Lysine demethylase 2A (KDM2A) in Gallus gallus

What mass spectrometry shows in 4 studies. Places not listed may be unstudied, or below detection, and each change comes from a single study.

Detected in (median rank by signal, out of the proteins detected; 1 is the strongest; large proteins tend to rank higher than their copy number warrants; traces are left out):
bursa of Fabricius (Gallus gallus with Reticuloendotheliosis virus)  #2800 of 5600 (1 study)
chondrogenic micromass culture  #3300 of 5900 (1 study)
DT40 cells  #3300 of 5100 (2 studies, 2600 to 3900)

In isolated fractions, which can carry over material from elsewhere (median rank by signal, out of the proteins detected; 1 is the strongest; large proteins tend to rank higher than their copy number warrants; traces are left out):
DT40 cells, chromatin  #610 of 4200 (1 study)

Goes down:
chondrogenic micromass cultures from chicken embryonic limb bud chondroprogenitor cells | day 6 vs day 1 of chondrogenic culture | 1.9× (n=3)